HexCer 16:1;O2/18:0

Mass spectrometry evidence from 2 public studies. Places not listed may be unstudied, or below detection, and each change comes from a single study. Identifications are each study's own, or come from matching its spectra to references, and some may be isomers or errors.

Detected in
* blood plasma (Homo sapiens)  1 study
* feces (Mus musculus)  1 study
* small intestine (Mus musculus)  1 study
* testis (Mus musculus)  1 study